Title: Large ribosomal subunit protein eL36 (rpl36) in Xenopus tropicalis

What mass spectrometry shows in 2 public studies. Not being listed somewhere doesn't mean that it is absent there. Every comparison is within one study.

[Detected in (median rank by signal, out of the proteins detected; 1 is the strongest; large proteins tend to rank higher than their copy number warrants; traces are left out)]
  embryo [rank 490 of 1900 (1 study)]
  back skin [rank 650 of 2100 (1 study)]
  toe tip [rank 740 of 2300 (1 study)]
  toe tip with claw [rank 730 of 2100 (1 study)]